Title: LOC100817195 CN hydrolase domain-containing protein, Glycine max

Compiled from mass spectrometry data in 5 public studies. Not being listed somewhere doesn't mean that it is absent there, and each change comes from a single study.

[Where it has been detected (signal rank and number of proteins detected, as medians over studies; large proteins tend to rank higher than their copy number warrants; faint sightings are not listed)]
  root; rank 940 of 5500 (1 study)
  leaf; rank 1100 of 4500 (2 studies, 1000 to 1300)
  alternative protein food; rank 1200 of 4300 (1 study)
  radicle; rank 1700 of 3100 (1 study)